**HTT Huntingtin in Bos taurus [E1B8E7]**

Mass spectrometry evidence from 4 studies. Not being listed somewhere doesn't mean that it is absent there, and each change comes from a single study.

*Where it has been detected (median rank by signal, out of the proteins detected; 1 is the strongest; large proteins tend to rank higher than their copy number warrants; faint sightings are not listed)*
* kidney [rank 1300 of 5200 (1 study)]
* MDBK cells [rank 2000 of 3100 (1 study)]
* MDBK cells (Bos taurus with Caprine alphaherpesvirus 1) [rank 2000 of 3100 (1 study)]
* arcuate nucleus [rank 2900 of 4300 (1 study)]
* myoblasts [rank 3100 of 4800 (1 study)]